Title: PPP1CB (Serine/threonine-protein phosphatase) in Macaca mulatta [H9FWD0]

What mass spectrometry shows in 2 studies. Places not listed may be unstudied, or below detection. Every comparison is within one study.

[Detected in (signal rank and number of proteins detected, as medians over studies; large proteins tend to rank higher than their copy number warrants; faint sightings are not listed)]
  femoral vein	no. 440 of 3300 (1 study)
  aortic arch	no. 560 of 4800 (1 study)
  carotid artery	no. 590 of 4500 (1 study)
  fallopian tube	no. 740 of 6400 (1 study)
  cecum	no. 780 of 6500 (1 study)
  uterus	no. 700 of 4800 (1 study)
  femoral artery	no. 610 of 3500 (1 study)
  hippocampus	no. 800 of 5800 (1 study)
  skeletal muscle	no. 530 of 2000 (1 study)
  stomach	no. 1000 of 6600 (1 study)
  superior temporal gyrus	no. 980 of 6000 (1 study)
  hypothalamus	no. 1100 of 6100 (1 study)
  lung	no. 1100 of 6200 (1 study)
  spleen	no. 1100 of 6400 (1 study)
  ileocecum	no. 1000 of 5300 (1 study)
  duodenum	no. 1200 of 5900 (1 study)
  heart	no. 890 of 3300 (1 study)
  facial skin	no. 910 of 3400 (1 study)
  adrenal gland	no. 1400 of 7100 (1 study)
  thyroid gland	no. 1200 of 5000 (1 study)
  frontal pole	no. 1400 of 6000 (1 study)
  supramarginal gyrus	no. 1400 of 6200 (1 study)
  skin of back	no. 1300 of 5300 (1 study)
  entorhinal cortex	no. 690 of 1300 (1 study)
  thymus	no. 1600 of 6800 (1 study)
  pituitary gland	no. 1700 of 7200 (1 study)
  pancreas	no. 1500 of 5300 (1 study)
  dorsolateral prefrontal cortex	no. 670 of 1100 (1 study)
  primary visual cortex	no. 770 of 1200 (1 study)
  kidney	no. 1700 of 5900 (1 study)
  ovary	no. 1700 of 4400 (1 study)
  liver	no. 2100 of 4900 (1 study)